60S ribosomal protein L13a-1 (LOC100191912), Zea mays

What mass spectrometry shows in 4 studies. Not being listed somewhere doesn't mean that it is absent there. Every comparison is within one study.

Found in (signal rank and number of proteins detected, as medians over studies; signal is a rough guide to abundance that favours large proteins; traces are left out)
root; no. 420 of 1200 (3 studies, 400 to 450)
root (Zea mays with Herbaspirillum seropedicae); no. 400 of 1000 (1 study)
leaf; no. 580 of 1400 (2 studies, 360 to 810)

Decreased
PEG osmotic stress vs control in tolerant line, in leaves of popcorn maize seedlings of the osmotic-tolerant inbred line 1824-2: 1.7× (n=3)